# Proteome of Lgr5-high intestinal stem cells sorted from old ad libitum-fed mice (rows 1–258 of 4646)

Intestinal stem cells were sorted by flow cytometry from small-intestinal crypts of old mice carrying an Lgr5 reporter, taking the cells with the highest reporter expression. They were analysed by label-free data-independent mass spectrometry. These ad libitum-fed animals are the control for a dietary restriction experiment.

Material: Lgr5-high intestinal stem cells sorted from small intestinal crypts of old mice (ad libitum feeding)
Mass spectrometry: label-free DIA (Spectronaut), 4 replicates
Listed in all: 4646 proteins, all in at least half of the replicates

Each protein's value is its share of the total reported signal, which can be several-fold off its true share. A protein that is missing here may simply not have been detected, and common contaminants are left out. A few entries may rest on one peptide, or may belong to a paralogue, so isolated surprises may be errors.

H4c1 (Histone H4): 5.9%; H2bc7/H2bc14/H2bc3/… (Histone H2B type 1-F/J/L): 4.4%; H2ac25/Hist1h2af/H2ac12/… (Histone H2A type 3): 3.8%; Actb (Actin, cytoplasmic 1): 1%; Oat (Ornithine aminotransferase, mitochondrial): 0.84%; H1-5 (Histone H1.5): 0.78%; Hsp90ab1 (Heat shock protein HSP 90-beta): 0.66%; H1-4 (Histone H1.4): 0.65%; Slc25a5 (ADP/ATP translocase 2): 0.65%; H1-2 (Histone H1.2): 0.63%; Krt8 (Keratin, type II cytoskeletal 8): 0.61%; H3c1 (Histone H3.1): 0.58%.
Hnrnpa2b1 (Heterogeneous nuclear ribonucleoproteins A2/B1): 0.56%; Hspa8 (Heat shock cognate 71 kDa protein): 0.54%; Atp5f1b (ATP synthase F(1) complex catalytic subunit beta, mitochondrial): 0.53%; Krt19 (Keratin, type I cytoskeletal 19): 0.51%; Atp5f1a (ATP synthase F(1) complex subunit alpha, mitochondrial): 0.5%; Agr2 (Anterior gradient protein 2 homolog): 0.47%; Calm1 (Calmodulin): 0.46%; Tuba1a (Tubulin alpha-1A chain): 0.45%; H1-3 (Histone H1.3): 0.44%; Eef1a1 (Elongation factor 1-alpha 1): 0.42%; Ppia (Peptidyl-prolyl cis-trans isomerase A): 0.4%; Hspe1 (10 kDa heat shock protein, mitochondrial): 0.37%.
Cps1 (Carbamoyl-phosphate synthase [ammonia], mitochondrial): 0.37%; Actg1 (Actin, cytoplasmic 2): 0.36%; Prdx1 (Peroxiredoxin-1): 0.35%; Ran (GTP-binding nuclear protein Ran): 0.34%; Tubb4b (Tubulin beta-4B chain): 0.34%; Atp1a1 (Sodium/potassium-transporting ATPase subunit alpha-1): 0.34%; Lyz1 (Lysozyme C-1): 0.33%; Lgals2 (Galectin-2): 0.32%; Itln1 (Intelectin-1a): 0.32%; Krt18 (Keratin, type I cytoskeletal 18): 0.3%; Eef2 (Elongation factor 2): 0.3%; Mdh2 (Malate dehydrogenase, mitochondrial): 0.3%.
Mdh1 (Malate dehydrogenase, cytoplasmic): 0.3%; Ywhab (14-3-3 protein beta/alpha): 0.29%; Ldha (L-lactate dehydrogenase A chain): 0.29%; Gapdh (Glyceraldehyde-3-phosphate dehydrogenase): 0.29%; Pdia3 (Protein disulfide-isomerase A3): 0.28%; Aldh1b1 (Aldehyde dehydrogenase X, mitochondrial): 0.28%; H1-1 (Histone H1.1): 0.28%; Ywhaz (14-3-3 protein zeta/delta): 0.27%; Tkt (Transketolase): 0.26%; Calr (Calreticulin): 0.26%; Rps25 (Small ribosomal subunit protein eS25): 0.25%; Rps18 (Small ribosomal subunit protein uS13): 0.24%.
Eif4a1 (Eukaryotic initiation factor 4A-I): 0.23%; Lgals4 (Galectin-4): 0.23%; Ncl (Nucleolin): 0.23%; Atp1b1 (Sodium/potassium-transporting ATPase subunit beta-1): 0.23%; Hnrnpk (Heterogeneous nuclear ribonucleoprotein K): 0.22%; Rpl27 (Large ribosomal subunit protein eL27): 0.22%; Hsp90b1 (Endoplasmin): 0.22%; Hadh (Hydroxyacyl-coenzyme A dehydrogenase, mitochondrial): 0.21%; Anxa4 (Annexin A4): 0.21%; Cfl1 (Cofilin-1): 0.21%; Rps3a (Small ribosomal subunit protein eS1): 0.21%; Map3k19 (Mitogen-activated protein kinase kinase kinase 19): 0.21%.
Rpsa (Small ribosomal subunit protein uS2): 0.21%; Pfn1 (Profilin-1): 0.2%; Slc25a3 (Solute carrier family 25 member 3): 0.2%; Rps7 (Small ribosomal subunit protein eS7): 0.2%; Rps9 (Small ribosomal subunit protein uS4): 0.2%; Mtco2 (Cytochrome c oxidase subunit 2): 0.2%; Gsto1 (Glutathione S-transferase omega-1): 0.2%; Hnrnpu (Heterogeneous nuclear ribonucleoprotein U): 0.19%; Slain1 (SLAIN motif-containing protein 1): 0.18%; Rps19 (Small ribosomal subunit protein eS19): 0.18%; Rps14 (Small ribosomal subunit protein uS11): 0.18%; Rps27a (Ubiquitin-ribosomal protein eS31 fusion protein): 0.18%.
Rps13 (Small ribosomal subunit protein uS15): 0.18%; Cox6c (Cytochrome c oxidase subunit 6C): 0.17%; Hsp90aa1 (Heat shock protein HSP 90-alpha): 0.17%; Rpl14 (Large ribosomal subunit protein eL14): 0.17%; Rps16 (Small ribosomal subunit protein uS9): 0.17%; Hnrnpc (Heterogeneous nuclear ribonucleoproteins C1/C2): 0.17%; Eppk1 (Epiplakin): 0.17%; Defa20 (Alpha-defensin 20): 0.16%; Rps2 (Small ribosomal subunit protein uS5): 0.16%; Hnrnpa3 (Heterogeneous nuclear ribonucleoprotein A3): 0.16%; Rplp0 (Large ribosomal subunit protein uL10): 0.16%; Cox4i1 (Cytochrome c oxidase subunit 4 isoform 1, mitochondrial): 0.15%.
Rpl22 (Large ribosomal subunit protein eL22): 0.15%; Tubb5 (Tubulin beta-5 chain): 0.15%; Hspa5 (Endoplasmic reticulum chaperone BiP): 0.15%; Rps3 (Small ribosomal subunit protein uS3): 0.15%; Rpl27a (Large ribosomal subunit protein uL15): 0.15%; Psme1 (Proteasome activator complex subunit 1): 0.15%; Rpl31 (Large ribosomal subunit protein eL31): 0.14%; Prdx6 (Peroxiredoxin-6): 0.14%; Rps15a (Small ribosomal subunit protein uS8): 0.14%; Hspd1 (60 kDa heat shock protein, mitochondrial): 0.14%; Hnrnpa1 (Heterogeneous nuclear ribonucleoprotein A1): 0.14%; Ahcy (Adenosylhomocysteinase): 0.14%.
Prdx2 (Peroxiredoxin-2): 0.14%; Rpl6 (Large ribosomal subunit protein eL6): 0.14%; Hnrnpab (Heterogeneous nuclear ribonucleoprotein A/B): 0.14%; Myl6 (Myosin light polypeptide 6): 0.14%; Rps26 (Small ribosomal subunit protein eS26): 0.13%; Rps4x (Small ribosomal subunit protein eS4): 0.13%; Rpl7 (Large ribosomal subunit protein uL30): 0.13%; Gstp1 (Glutathione S-transferase P 1): 0.13%; Ndufa4 (Cytochrome c oxidase subunit NDUFA4): 0.13%; Cox5b (Cytochrome c oxidase subunit 5B, mitochondrial): 0.13%; Rpl13a (Large ribosomal subunit protein uL13): 0.13%; Tspan8 (Tetraspanin-8): 0.13%.
Npm1 (Nucleophosmin): 0.13%; Rack1 (Small ribosomal subunit protein RACK1): 0.13%; Hspa9 (Stress-70 protein, mitochondrial): 0.13%; P4hb (Protein disulfide-isomerase): 0.13%; Rplp2 (Large ribosomal subunit protein P2): 0.13%; Ddx17 (Probable ATP-dependent RNA helicase DDX17): 0.13%; Adh1 (Alcohol dehydrogenase 1): 0.13%; Rpl8 (Large ribosomal subunit protein uL2): 0.13%; Ddx39b (Spliceosome RNA helicase Ddx39b): 0.13%; Eef1g (Elongation factor 1-gamma): 0.13%; Taldo1 (Transaldolase): 0.12%; Rps8 (Small ribosomal subunit protein eS8): 0.12%.
Rpl12 (Large ribosomal subunit protein uL11): 0.12%; Pa2g4 (Proliferation-associated protein 2G4): 0.12%; Myl1/Myl3 (Myosin light chain 1/3, skeletal muscle isoform): 0.12%; Rpl35 (Large ribosomal subunit protein uL29): 0.12%; Rpl38 (Large ribosomal subunit protein eL38): 0.12%; Rps6 (Small ribosomal subunit protein eS6): 0.12%; Stmn2 (Stathmin-2): 0.12%; Atp5f1c (ATP synthase F(1) complex subunit gamma, mitochondrial): 0.12%; Rpl10a (Large ribosomal subunit protein uL1): 0.12%; Msh2 (DNA mismatch repair protein Msh2): 0.12%; Hnrnpm (Heterogeneous nuclear ribonucleoprotein M): 0.12%; Slc12a2 (Solute carrier family 12 member 2): 0.12%.
Cs (Citrate synthase, mitochondrial): 0.12%; Rpl7a (Large ribosomal subunit protein eL8): 0.12%; Rpl4 (Large ribosomal subunit protein uL4): 0.12%; Txn (Thioredoxin): 0.12%; Rpl3 (Large ribosomal subunit protein uL3): 0.12%; Ptms (Parathymosin): 0.12%; Rpl30 (Large ribosomal subunit protein eL30): 0.12%; Defa29 (Alpha-defensin 29): 0.11%; Sod1 (Superoxide dismutase [Cu-Zn]): 0.11%; Prdx4 (Peroxiredoxin-4): 0.11%; Sfpq (Splicing factor, proline- and glutamine-rich): 0.11%; Srsf3 (Serine/arginine-rich splicing factor 3): 0.11%.
Rpl18 (Large ribosomal subunit protein eL18): 0.11%; Nme2 (Nucleoside diphosphate kinase B): 0.11%; Acta2/Actg2 (Actin, aortic smooth muscle): 0.11%; Aldh2 (Aldehyde dehydrogenase, mitochondrial): 0.11%; Rpl11 (Large ribosomal subunit protein uL5): 0.11%; H1-0 (Histone H1.0): 0.11%; Cltc (Clathrin heavy chain 1): 0.11%; Hnrnpd (Heterogeneous nuclear ribonucleoprotein D0): 0.11%; Ppib (Peptidyl-prolyl cis-trans isomerase B): 0.11%; Eftud2 (116 kDa U5 small nuclear ribonucleoprotein component): 0.11%; Vil1 (Villin-1): 0.11%; Phb1 (Prohibitin 1): 0.11%.
Pkm (Pyruvate kinase PKM): 0.11%; Uqcrc2 (Cytochrome b-c1 complex subunit 2, mitochondrial): 0.11%; Rpl13 (Large ribosomal subunit protein eL13): 0.1%; Fus (RNA-binding protein FUS): 0.1%; Rpl23a (Large ribosomal subunit protein uL23): 0.1%; Ywhae (14-3-3 protein epsilon): 0.1%; Srsf2 (Serine/arginine-rich splicing factor 2): 0.1%; Rpl28 (Large ribosomal subunit protein eL28): 0.1%; Eno1 (Alpha-enolase): 0.1%; Atp5po (ATP synthase peripheral stalk subunit OSCP, mitochondrial): 0.1%; Cyc1 (Cytochrome c1, heme protein, mitochondrial): 0.1%; Etfb (Electron transfer flavoprotein subunit beta): 0.1%.
Rps10 (Small ribosomal subunit protein eS10): 0.1%; Srsf1 (Serine/arginine-rich splicing factor 1): 0.1%; Atp5pd (ATP synthase peripheral stalk subunit d, mitochondrial): 0.099%; Tpi1 (Triosephosphate isomerase): 0.099%; Stmn1 (Stathmin): 0.098%; Rpl26 (Large ribosomal subunit protein uL24): 0.097%; Hadhb (Trifunctional enzyme subunit beta, mitochondrial): 0.097%; Defa22/Defa21 (Alpha-defensin 22): 0.096%; Hnrnph1 (Heterogeneous nuclear ribonucleoprotein H): 0.096%; Rpl23 (Large ribosomal subunit protein uL14): 0.095%; Aco2 (Aconitate hydratase, mitochondrial): 0.095%; Rpl15 (Large ribosomal subunit protein eL15): 0.095%.
Pcbp1 (Poly(rC)-binding protein 1): 0.095%; Cox5a (Cytochrome c oxidase subunit 5A, mitochondrial): 0.094%; Otc (Ornithine transcarbamylase, mitochondrial): 0.093%; Cct8 (T-complex protein 1 subunit theta): 0.093%; Atp5me (ATP synthase F(0) complex subunit e, mitochondrial): 0.093%; Bbs4 (BBSome complex member BBS4): 0.093%; H2az1/H2az2 (Histone H2A.Z): 0.093%; Gmds (GDP-mannose 4,6 dehydratase): 0.092%; Hspa1l (Heat shock 70 kDa protein 1-like): 0.092%; Rps11 (Small ribosomal subunit protein uS17): 0.092%; Pabpc1 (Polyadenylate-binding protein 1): 0.091%; Atp5mf (ATP synthase F(0) complex subunit f, mitochondrial): 0.091%.
Dstn (Destrin): 0.09%; Vdac2 (Non-selective voltage-gated ion channel VDAC2): 0.09%; Phb2 (Prohibitin-2): 0.09%; Hmgb2 (High mobility group protein B2): 0.09%; Krt7 (Keratin, type II cytoskeletal 7): 0.09%; Ckb (Creatine kinase B-type): 0.09%; Rpl9 (Large ribosomal subunit protein uL6): 0.089%; Psap (Prosaposin): 0.088%; Rab6a (Ras-related protein Rab-6A): 0.088%; Myh9 (Myosin-9): 0.087%; Rpl35a (Large ribosomal subunit protein eL33): 0.087%; Ptma (Prothymosin alpha): 0.086%.
Idh3a (Isocitrate dehydrogenase [NAD] subunit alpha, mitochondrial): 0.086%; Macroh2a1 (Core histone macro-H2A.1): 0.086%; Aldob (Fructose-bisphosphate aldolase B): 0.085%; Pycard (Apoptosis-associated speck-like protein containing a CARD): 0.085%; Sdhb (Succinate dehydrogenase [ubiquinone] iron-sulfur subunit, mitochondrial): 0.085%; Uqcrc1 (Cytochrome b-c1 complex subunit 1, mitochondrial): 0.085%; Atp5mg (ATP synthase F(0) complex subunit g, mitochondrial): 0.084%; Pdia6 (Protein disulfide-isomerase A6): 0.084%; Atp5f1d (ATP synthase F(1) complex subunit delta, mitochondrial): 0.083%; Bdh1 (D-beta-hydroxybutyrate dehydrogenase, mitochondrial): 0.082%; Psma7 (Proteasome subunit alpha type-7): 0.082%; Rps5 (Small ribosomal subunit protein uS7): 0.082%.
Vwa8 (von Willebrand factor A domain-containing protein 8): 0.081%; Pgk1 (Phosphoglycerate kinase 1): 0.08%; Epcam (Epithelial cell adhesion molecule): 0.08%; Arf3/Arf1 (ADP-ribosylation factor 3): 0.079%; Pcbp2 (Poly(rC)-binding protein 2): 0.079%; Tardbp (TAR DNA-binding protein 43): 0.079%; Cct4 (T-complex protein 1 subunit delta): 0.079%; Akr1a1 (Aldo-keto reductase family 1 member A1): 0.078%; Mocs3 (Adenylyltransferase and sulfurtransferase MOCS3): 0.078%; Rpl24 (Large ribosomal subunit protein eL24): 0.078%; Lmnb1 (Lamin-B1): 0.077%; Actn4 (Alpha-actinin-4): 0.077%.
Pcna (Proliferating cell nuclear antigen): 0.077%; Esd (S-formylglutathione hydrolase): 0.077%; Ddx5 (Probable ATP-dependent RNA helicase DDX5): 0.077%; Ak2 (Adenylate kinase 2, mitochondrial): 0.076%; Erh (Enhancer of rudimentary homolog): 0.076%; Tubb6 (Tubulin beta-6 chain): 0.076%; Snrpd3 (Small nuclear ribonucleoprotein Sm D3): 0.076%; Ppa1 (Inorganic pyrophosphatase): 0.075%; Ddost (Dolichyl-diphosphooligosaccharide--protein glycosyltransferase 48 kDa subunit): 0.075%; Cct3 (T-complex protein 1 subunit gamma): 0.074%; Fau (Ubiquitin-like FUBI-ribosomal protein eS30 fusion protein): 0.074%; Tcp1 (T-complex protein 1 subunit alpha): 0.072%.
Set (Protein SET): 0.072%; Rps20 (Small ribosomal subunit protein uS10): 0.072%; Rab11b (Ras-related protein Rab-11B): 0.072%; Arpc4 (Actin-related protein 2/3 complex subunit 4): 0.072%; Psma4 (Proteasome subunit alpha type-4): 0.071%; Atic (Bifunctional purine biosynthesis protein ATIC): 0.071%; Sdha (Succinate dehydrogenase [ubiquinone] flavoprotein subunit, mitochondrial): 0.071%; Aldoa (Fructose-bisphosphate aldolase A): 0.071%; Trim28 (Transcription intermediary factor 1-beta): 0.071%; Lrrc59 (Leucine-rich repeat-containing protein 59): 0.07%; Anp32a (Acidic leucine-rich nuclear phosphoprotein 32 family member A): 0.07%; Mtarc2 (Mitochondrial amidoxime reducing component 2): 0.07%.
Rps24 (Small ribosomal subunit protein eS24): 0.07%; Fkbp4 (Peptidyl-prolyl cis-trans isomerase FKBP4): 0.07%; Cct2 (T-complex protein 1 subunit beta): 0.07%; Tuba4a (Tubulin alpha-4A chain): 0.069%; Gdi2 (Rab GDP dissociation inhibitor beta): 0.069%; Parp14 (Protein mono-ADP-ribosyltransferase PARP14): 0.069%.

Histones, including several linker histone H1 variants, dominate the top of the list, as expected for small, proliferative cells with little cytoplasm. Epithelial keratins 8, 18 and 19 and the ornithine aminotransferase of the intestinal epithelium are also abundant. The Paneth-cell proteins lysozyme C-1 and intelectin-1a are also prominent, so the sorted cells probably include some Paneth cells.